Title: TG 16:0_18:0_18:3

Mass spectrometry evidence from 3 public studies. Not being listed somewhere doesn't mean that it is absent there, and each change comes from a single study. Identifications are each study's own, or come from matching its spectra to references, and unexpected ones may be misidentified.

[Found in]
feces (Mus musculus) [1 study]
liver (Mus musculus) [1 study]
blood plasma (Mus musculus) [1 study]
mPDAC1 cells (Mus musculus) [1 study]
pancreatic cancer cells (Mus musculus) [1 study]

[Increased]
alpha-eleostearic acid (50 uM, 24 h) vs vehicle, in RPMI — mouse pancreatic ductal adenocarcinoma mPDAC1 cells cultured in RPMI — 42x (n=3)
alpha-eleostearic acid (50 uM, 24 h) vs vehicle, in TIFM — mouse pancreatic ductal adenocarcinoma mPDAC1 cells cultured in tumor interstitial fluid medium (TIFM) — 160x (n=3)
alpha-eleostearic acid (50 uM, 24 h) vs vehicle, in TIFM plus arginine — mouse pancreatic ductal adenocarcinoma mPDAC1 cells cultured in TIFM supplemented with arginine (1.149 mM) — 140x (n=3)
tung oil-BSA vs fatty acid-free BSA, cells in TIFM — mouse mPDAC1 pancreatic cancer cells cultured in TIFM (tumor interstitial fluid medium) — 42x (n=3)

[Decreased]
lipid-depleted vs lipid-replete serum, in TIFM — KrasG12D; Trp53-null mouse pancreatic ductal adenocarcinoma cells (mPDAC1) cultured in TIFM — 2.4x (n=3)